# XP_003129266.2 – annexin A5 in Sus scrofa

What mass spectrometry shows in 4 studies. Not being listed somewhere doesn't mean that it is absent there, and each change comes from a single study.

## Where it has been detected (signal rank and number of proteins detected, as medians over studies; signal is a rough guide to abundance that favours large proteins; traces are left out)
muscle satellite cells — #22 of 2700 (1 study)
mandibular alveolar bone — #42 of 400 (1 study)
maxillary alveolar bone — #44 of 430 (1 study)
skeletal muscle — #190 of 1800 (2 studies, 140 to 240)
heart — #180 of 1300 (2 studies, 150 to 200)
skeletal muscle (upper arm) — #230 of 1600 (1 study)
skeletal muscle (thigh) — #240 of 1700 (1 study)
biceps femoris muscle — #190 of 910 (1 study)
triceps brachii muscle — #230 of 950 (1 study)

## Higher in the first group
skeletal muscle of domestic pigs; DMD exon 52 deletion vs wild type, younger than 1 week: 1.8-fold (n=4)
skeletal muscle of domestic pigs; DMD exon 52 deletion vs wild type, 4 months old: 2.6-fold (n=4)